## Cricetulus griseus Pyruvate dehydrogenase E1 component subunit beta, mitochondrial (I79_009378) [G3HFL6]

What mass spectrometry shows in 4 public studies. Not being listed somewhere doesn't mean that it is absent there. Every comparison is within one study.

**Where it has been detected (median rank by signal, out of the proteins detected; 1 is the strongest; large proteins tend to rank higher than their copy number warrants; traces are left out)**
* CHO-K1GS cells  rank 140 of 4700 (1 study)
* CHO-K1 cells  rank 840 of 4400 (3 studies, 300 to 1200)

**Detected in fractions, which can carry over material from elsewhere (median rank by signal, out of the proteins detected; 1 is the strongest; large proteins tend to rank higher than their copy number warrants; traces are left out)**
* CHO cells, subcellular fractions pooled  rank 670 of 4600 (1 study)